# GTPase Era (era), Pseudomonas putida [Q88MY4]

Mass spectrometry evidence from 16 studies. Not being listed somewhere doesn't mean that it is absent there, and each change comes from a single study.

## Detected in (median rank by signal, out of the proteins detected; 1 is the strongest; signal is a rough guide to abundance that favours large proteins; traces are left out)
  cultured cells | #850 of 2000 (16 studies, middle half 760 to 950)

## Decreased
  Pseudomonas putida KT2440 wild-type strain cultures; acetate vs glucose as carbon source: 1.8-fold (n=3)
  Pseudomonas putida KT2440 engineered strain 2595; 48 h vs 8 h in deepwell plates: 1.5-fold (n=3)
  Pseudomonas putida KT2440 isoprenol-producing CRISPRi strains; CRISPRi of PP_0812, PP_1769 vs control strain: 1.6-fold (n=3)
  Pseudomonas putida KT2440 isoprenol-producing CRISPRi strains; CRISPRi of PP_0812, PP_4189 vs control strain: 1.7-fold (n=3)